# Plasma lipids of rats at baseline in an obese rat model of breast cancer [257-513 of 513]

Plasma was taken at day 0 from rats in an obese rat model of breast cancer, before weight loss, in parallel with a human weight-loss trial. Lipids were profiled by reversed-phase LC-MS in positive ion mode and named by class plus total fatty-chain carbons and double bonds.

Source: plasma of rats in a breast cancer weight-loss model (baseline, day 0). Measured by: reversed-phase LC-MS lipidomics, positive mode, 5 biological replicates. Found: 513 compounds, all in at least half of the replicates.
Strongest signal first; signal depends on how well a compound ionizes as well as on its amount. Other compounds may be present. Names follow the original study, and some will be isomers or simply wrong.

{"rank": 257, "name": "PE 40:5", "found_in": "5/5"}
{"rank": 258, "name": "TG 57:7", "found_in": "5/5"}
{"rank": 259, "name": "TG 57:3", "found_in": "5/5"}
{"rank": 260, "name": "DG 38:4", "found_in": "5/5"}
{"rank": 261, "name": "TG 57:4", "found_in": "5/5"}
{"rank": 262, "name": "LPE 22:6", "found_in": "5/5"}
{"rank": 263, "name": "TG 57:1", "found_in": "5/5"}
{"rank": 264, "name": "LPC 22:1", "found_in": "5/5"}
{"rank": 265, "name": "TG 54:9", "found_in": "5/5"}
{"rank": 266, "name": "PE 35:0", "found_in": "5/5"}
{"rank": 267, "name": "PE P-36:2", "found_in": "5/5"}
{"rank": 268, "name": "TG 62:4", "found_in": "5/5"}
{"rank": 269, "name": "TG 56:10", "found_in": "5/5"}
{"rank": 270, "name": "SM 41:4", "found_in": "5/5"}
{"rank": 271, "name": "TG 59:4", "found_in": "5/5"}
{"rank": 272, "name": "TG 57:6", "found_in": "5/5"}
{"rank": 273, "name": "PC 20:3", "found_in": "5/5"}
{"rank": 274, "name": "PC 37:1", "found_in": "5/5"}
{"rank": 275, "name": "TG 54:0", "found_in": "5/5"}
{"rank": 276, "name": "TG 59:3", "found_in": "5/5"}
{"rank": 277, "name": "MG 18:4", "found_in": "5/5"}
{"rank": 278, "name": "PC 42:4", "found_in": "5/5"}
{"rank": 279, "name": "LPE 22:5", "found_in": "5/5"}
{"rank": 280, "name": "CE 18:3", "found_in": "5/5"}
{"rank": 281, "name": "PE 40:8", "found_in": "5/5"}
{"rank": 282, "name": "TG 62:7", "found_in": "5/5"}
{"rank": 283, "name": "PC 32:3", "found_in": "5/5"}
{"rank": 284, "name": "PC 44:11", "found_in": "5/5"}
{"rank": 285, "name": "SM 37:2", "found_in": "5/5"}
{"rank": 286, "name": "TG 57:5", "found_in": "5/5"}
{"rank": 287, "name": "TG 55:8", "found_in": "5/5"}
{"rank": 288, "name": "TG 57:8", "found_in": "5/5"}
{"rank": 289, "name": "PE P-34:1", "found_in": "5/5"}
{"rank": 290, "name": "PC 41:4", "found_in": "5/5"}
{"rank": 291, "name": "PC 42:2", "found_in": "5/5"}
{"rank": 292, "name": "SM 39:2", "found_in": "5/5"}
{"rank": 293, "name": "DG 40:5", "found_in": "5/5"}
{"rank": 294, "name": "PC P-40:3", "found_in": "5/5"}
{"rank": 295, "name": "PS 38:4", "found_in": "5/5"}
{"rank": 296, "name": "TG 62:3", "found_in": "5/5"}
{"rank": 297, "name": "SM 35:2", "found_in": "5/5"}
{"rank": 298, "name": "CE 18:0", "found_in": "5/5"}
{"rank": 299, "name": "TG 62:9", "found_in": "5/5"}
{"rank": 300, "name": "TG 59:2", "found_in": "5/5"}
{"rank": 301, "name": "DG 36:1", "found_in": "5/5"}
{"rank": 302, "name": "PE 42:7", "found_in": "5/5"}
{"rank": 303, "name": "TG 60:1", "found_in": "5/5"}
{"rank": 304, "name": "TG 55:0", "found_in": "5/5"}
{"rank": 305, "name": "PC P-36:4", "found_in": "5/5"}
{"rank": 306, "name": "PE P-42:5", "found_in": "5/5"}
{"rank": 307, "name": "TG 62:2", "found_in": "5/5"}
{"rank": 308, "name": "TG 56:0", "found_in": "5/5"}
{"rank": 309, "name": "DG 42:9", "found_in": "5/5"}
{"rank": 310, "name": "PC 44:4", "found_in": "5/5"}
{"rank": 311, "name": "PE 34:1", "found_in": "5/5"}
{"rank": 312, "name": "TG 52:2", "found_in": "5/5"}
{"rank": 313, "name": "PE P-34:2", "found_in": "5/5"}
{"rank": 314, "name": "PC 42:3", "found_in": "5/5"}
{"rank": 315, "name": "DG 38:7", "found_in": "5/5"}
{"rank": 316, "name": "TG 59:5", "found_in": "5/5"}
{"rank": 317, "name": "TG 48:0", "found_in": "5/5"}
{"rank": 318, "name": "TG 64:7", "found_in": "5/5"}
{"rank": 319, "name": "TG 42:2", "found_in": "5/5"}
{"rank": 320, "name": "TG 60:13", "found_in": "5/5"}
{"rank": 321, "name": "DG 42:8", "found_in": "5/5"}
{"rank": 322, "name": "PC 36:7", "found_in": "5/5"}
{"rank": 323, "name": "PC P-35:1", "found_in": "5/5"}
{"rank": 324, "name": "TG 42:1", "found_in": "5/5"}
{"rank": 325, "name": "TG 49:4", "found_in": "5/5"}
{"rank": 326, "name": "TG 59:1", "found_in": "5/5"}
{"rank": 327, "name": "LPC 26:0", "found_in": "5/5"}
{"rank": 328, "name": "PC 37:7", "found_in": "5/5"}
{"rank": 329, "name": "PC 30:1", "found_in": "5/5"}
{"rank": 330, "name": "PC 44:5", "found_in": "5/5"}
{"rank": 331, "name": "DG 34:3", "found_in": "5/5"}
{"rank": 332, "name": "LPE 22:4", "found_in": "5/5"}
{"rank": 333, "name": "TG 40:0", "found_in": "5/5"}
{"rank": 334, "name": "PE P-42:4", "found_in": "5/5"}
{"rank": 335, "name": "SM 33:0", "found_in": "5/5"}
{"rank": 336, "name": "TG 62:8", "found_in": "5/5"}
{"rank": 337, "name": "SM 32:2", "found_in": "5/5"}
{"rank": 338, "name": "PE 21:4", "found_in": "5/5"}
{"rank": 339, "name": "TG 57:9", "found_in": "5/5"}
{"rank": 340, "name": "TG 59:6", "found_in": "5/5"}
{"rank": 341, "name": "TG 64:6", "found_in": "5/5"}
{"rank": 342, "name": "PC 37:0", "found_in": "5/5"}
{"rank": 343, "name": "PE P-20:0", "found_in": "5/5"}
{"rank": 344, "name": "TG 61:4", "found_in": "5/5"}
{"rank": 345, "name": "PC 18:0", "found_in": "5/5"}
{"rank": 346, "name": "PC 31:1", "found_in": "5/5"}
{"rank": 347, "name": "LPE 17:0", "found_in": "5/5"}
{"rank": 348, "name": "PS 36:2", "found_in": "5/5"}
{"rank": 349, "name": "PE P-42:6", "found_in": "5/5"}
{"rank": 350, "name": "PE 32:2", "found_in": "5/5"}
{"rank": 351, "name": "TG 61:5", "found_in": "5/5"}
{"rank": 352, "name": "PS 36:4", "found_in": "5/5"}
{"rank": 353, "name": "TG 58:12", "found_in": "5/5"}
{"rank": 354, "name": "PC 39:8", "found_in": "5/5"}
{"rank": 355, "name": "PE P-38:1", "found_in": "5/5"}
{"rank": 356, "name": "SM 43:4", "found_in": "5/5"}
{"rank": 357, "name": "PC 21:4", "found_in": "5/5"}
{"rank": 358, "name": "DG 42:10", "found_in": "5/5"}
{"rank": 359, "name": "TG 51:6", "found_in": "5/5"}
{"rank": 360, "name": "PE 40:3", "found_in": "5/5"}
{"rank": 361, "name": "TG 56:11", "found_in": "5/5"}
{"rank": 362, "name": "TG 58:0", "found_in": "5/5"}
{"rank": 363, "name": "TG 46:0", "found_in": "5/5"}
{"rank": 364, "name": "PC 19:2", "found_in": "5/5"}
{"rank": 365, "name": "TG 57:0", "found_in": "5/5"}
{"rank": 366, "name": "TG 59:10", "found_in": "5/5"}
{"rank": 367, "name": "LPC 26:1", "found_in": "5/5"}
{"rank": 368, "name": "TG 64:3", "found_in": "5/5"}
{"rank": 369, "name": "PE 40:7", "found_in": "5/5"}
{"rank": 370, "name": "PE 32:0", "found_in": "5/5"}
{"rank": 371, "name": "PC 38:0", "found_in": "5/5"}
{"rank": 372, "name": "PS 36:3", "found_in": "5/5"}
{"rank": 373, "name": "SM 32:0", "found_in": "5/5"}
{"rank": 374, "name": "PE 35:1", "found_in": "5/5"}
{"rank": 375, "name": "PE 35:2", "found_in": "5/5"}
{"rank": 376, "name": "PE P-36:1", "found_in": "5/5"}
{"rank": 377, "name": "PC 33:3", "found_in": "5/5"}
{"rank": 378, "name": "DG 26:1", "found_in": "5/5"}
{"rank": 379, "name": "DG 38:3", "found_in": "5/5"}
{"rank": 380, "name": "TG 40:1", "found_in": "5/5"}
{"rank": 381, "name": "PC 40:1", "found_in": "5/5"}
{"rank": 382, "name": "DG 32:1", "found_in": "5/5"}
{"rank": 383, "name": "TG 61:3", "found_in": "5/5"}
{"rank": 384, "name": "PE P-38:2", "found_in": "5/5"}
{"rank": 385, "name": "PC 41:2", "found_in": "5/5"}
{"rank": 386, "name": "PC 44:12", "found_in": "5/5"}
{"rank": 387, "name": "TG 61:2", "found_in": "5/5"}
{"rank": 388, "name": "PS 40:5", "found_in": "5/5"}
{"rank": 389, "name": "PC 42:1", "found_in": "5/5"}
{"rank": 390, "name": "PC 37:3", "found_in": "5/5"}
{"rank": 391, "name": "PC 41:1", "found_in": "5/5"}
{"rank": 392, "name": "PC 18:1", "found_in": "5/5"}
{"rank": 393, "name": "SM 31:1", "found_in": "5/5"}
{"rank": 394, "name": "MG 18:2", "found_in": "5/5"}
{"rank": 395, "name": "DG 34:0", "found_in": "5/5"}
{"rank": 396, "name": "PS 35:1", "found_in": "5/5"}
{"rank": 397, "name": "LPC 24:4", "found_in": "5/5"}
{"rank": 398, "name": "PC 40:0", "found_in": "5/5"}
{"rank": 399, "name": "PC 40:10", "found_in": "5/5"}
{"rank": 400, "name": "PE 40:1", "found_in": "5/5"}
{"rank": 401, "name": "TG 54:4", "found_in": "5/5"}
{"rank": 402, "name": "LPE 16:1", "found_in": "5/5"}
{"rank": 403, "name": "DG 38:2", "found_in": "5/5"}
{"rank": 404, "name": "PE 37:4", "found_in": "5/5"}
{"rank": 405, "name": "DG 33:1", "found_in": "5/5"}
{"rank": 406, "name": "DG 34:4", "found_in": "5/5"}
{"rank": 407, "name": "CE 16:1", "found_in": "5/5"}
{"rank": 408, "name": "PA 34:0", "found_in": "5/5"}
{"rank": 409, "name": "PC 29:0", "found_in": "5/5"}
{"rank": 410, "name": "DG 33:2", "found_in": "5/5"}
{"rank": 411, "name": "PS 40:4", "found_in": "5/5"}
{"rank": 412, "name": "DG 36:0", "found_in": "5/5"}
{"rank": 413, "name": "SM 33:2", "found_in": "5/5"}
{"rank": 414, "name": "PC 28:0", "found_in": "5/5"}
{"rank": 415, "name": "PC 44:6", "found_in": "5/5"}
{"rank": 416, "name": "MG 18:0", "found_in": "5/5"}
{"rank": 417, "name": "TG 62:1", "found_in": "5/5"}
{"rank": 418, "name": "DG 35:4", "found_in": "5/5"}
{"rank": 419, "name": "PE 38:2", "found_in": "5/5"}
{"rank": 420, "name": "LPE 20:3", "found_in": "5/5"}
{"rank": 421, "name": "PE 34:4", "found_in": "5/5"}
{"rank": 422, "name": "DG 38:1", "found_in": "5/5"}
{"rank": 423, "name": "PE 19:1", "found_in": "5/5"}
{"rank": 424, "name": "PE 34:3", "found_in": "5/5"}
{"rank": 425, "name": "SM 30:1", "found_in": "5/5"}
{"rank": 426, "name": "PA 22:0", "found_in": "5/5"}
{"rank": 427, "name": "PE P-40:1", "found_in": "5/5"}
{"rank": 428, "name": "PE 33:2", "found_in": "5/5"}
{"rank": 429, "name": "TG 48:2", "found_in": "5/5"}
{"rank": 430, "name": "DG 35:2", "found_in": "5/5"}
{"rank": 431, "name": "PC 36:3", "found_in": "5/5"}
{"rank": 432, "name": "PE 42:1", "found_in": "5/5"}
{"rank": 433, "name": "PE P-36:5", "found_in": "5/5"}
{"rank": 434, "name": "PC 33:4", "found_in": "5/5"}
{"rank": 435, "name": "PC 38:9", "found_in": "5/5"}
{"rank": 436, "name": "PS 38:3", "found_in": "5/5"}
{"rank": 437, "name": "DG 32:2", "found_in": "5/5"}
{"rank": 438, "name": "DG 32:3", "found_in": "5/5"}
{"rank": 439, "name": "SM 28:1", "found_in": "5/5"}
{"rank": 440, "name": "PE 23:4", "found_in": "5/5"}
{"rank": 441, "name": "PE P-32:0", "found_in": "5/5"}
{"rank": 442, "name": "DG 40:3", "found_in": "5/5"}
{"rank": 443, "name": "MG 18:1", "found_in": "5/5"}
{"rank": 444, "name": "DG 40:4", "found_in": "5/5"}
{"rank": 445, "name": "DG 30:0", "found_in": "5/5"}
{"rank": 446, "name": "DG 36:6", "found_in": "4/5"}
{"rank": 447, "name": "PE P-18:0", "found_in": "5/5"}
{"rank": 448, "name": "DG 35:1", "found_in": "5/5"}
{"rank": 449, "name": "LPE 20:1", "found_in": "5/5"}
{"rank": 450, "name": "PE 36:5", "found_in": "5/5"}
{"rank": 451, "name": "DG 35:3", "found_in": "5/5"}
{"rank": 452, "name": "PE 32:1", "found_in": "4/5"}
{"rank": 453, "name": "DG 42:3", "found_in": "5/5"}
{"rank": 454, "name": "PC 44:8", "found_in": "5/5"}
{"rank": 455, "name": "DG 33:0", "found_in": "5/5"}
{"rank": 456, "name": "DG 33:4", "found_in": "5/5"}
{"rank": 457, "name": "PE 33:1", "found_in": "5/5"}
{"rank": 458, "name": "PC 28:1", "found_in": "5/5"}
{"rank": 459, "name": "DG 40:1", "found_in": "5/5"}
{"rank": 460, "name": "DG 28:2", "found_in": "5/5"}
{"rank": 461, "name": "PC 44:7", "found_in": "4/5"}
{"rank": 462, "name": "PC 23:1", "found_in": "5/5"}
{"rank": 463, "name": "PC 19:1", "found_in": "5/5"}
{"rank": 464, "name": "DG 34:5", "found_in": "5/5"}
{"rank": 465, "name": "PE P-34:0", "found_in": "5/5"}
{"rank": 466, "name": "PE P-32:1", "found_in": "5/5"}
{"rank": 467, "name": "PE 42:2", "found_in": "5/5"}
{"rank": 468, "name": "PC 32:4", "found_in": "5/5"}
{"rank": 469, "name": "DG 40:2", "found_in": "5/5"}
{"rank": 470, "name": "PS 34:1", "found_in": "5/5"}
{"rank": 471, "name": "PC 35:5", "found_in": "5/5"}
{"rank": 472, "name": "PE 35:4", "found_in": "5/5"}
{"rank": 473, "name": "DG 26:2", "found_in": "5/5"}
{"rank": 474, "name": "PS 38:5", "found_in": "5/5"}
{"rank": 475, "name": "PE 19:2", "found_in": "5/5"}
{"rank": 476, "name": "PC 36:5", "found_in": "5/5"}
{"rank": 477, "name": "PE 21:3", "found_in": "5/5"}
{"rank": 478, "name": "DG 38:0", "found_in": "5/5"}
{"rank": 479, "name": "DG 37:4", "found_in": "5/5"}
{"rank": 480, "name": "PS 40:6", "found_in": "5/5"}
{"rank": 481, "name": "PC 33:5", "found_in": "4/5"}
{"rank": 482, "name": "DG 31:0", "found_in": "5/5"}
{"rank": 483, "name": "PE 38:1", "found_in": "5/5"}
{"rank": 484, "name": "PC P-44:4", "found_in": "4/5"}
{"rank": 485, "name": "TG 54:5", "found_in": "5/5"}
{"rank": 486, "name": "DG 37:2", "found_in": "5/5"}
{"rank": 487, "name": "DG 30:1", "found_in": "5/5"}
{"rank": 488, "name": "PE P-36:0", "found_in": "5/5"}
{"rank": 489, "name": "DG 29:0", "found_in": "5/5"}
{"rank": 490, "name": "DG 31:1", "found_in": "4/5"}
{"rank": 491, "name": "DG 28:1", "found_in": "5/5"}
{"rank": 492, "name": "PC 26:0", "found_in": "5/5"}
{"rank": 493, "name": "DG 30:2", "found_in": "3/5"}
{"rank": 494, "name": "DG 37:1", "found_in": "4/5"}
{"rank": 495, "name": "DG 33:3", "found_in": "5/5"}
{"rank": 496, "name": "PE P-33:1", "found_in": "4/5"}
{"rank": 497, "name": "PC 25:3", "found_in": "4/5"}
{"rank": 498, "name": "PS 34:2", "found_in": "5/5"}
{"rank": 499, "name": "LPE 18:3", "found_in": "5/5"}
{"rank": 500, "name": "DG 24:0", "found_in": "4/5"}
{"rank": 501, "name": "LPE 20:5", "found_in": "4/5"}
{"rank": 502, "name": "DG 30:3", "found_in": "5/5"}
{"rank": 503, "name": "DG 30:4", "found_in": "4/5"}
{"rank": 504, "name": "PS 35:2", "found_in": "4/5"}
{"rank": 505, "name": "DG 37:3", "found_in": "5/5"}
{"rank": 506, "name": "PC 21:1", "found_in": "5/5"}
{"rank": 507, "name": "DG 28:0", "found_in": "3/5"}
{"rank": 508, "name": "MG 18:3", "found_in": "4/5"}
{"rank": 509, "name": "DG 31:2", "found_in": "3/5"}
{"rank": 510, "name": "DG 28:3", "found_in": "5/5"}
{"rank": 511, "name": "SM 30:0", "found_in": "5/5"}
{"rank": 512, "name": "DG 29:2", "found_in": "3/5"}
{"rank": 513, "name": "PC 30:4", "found_in": "5/5"}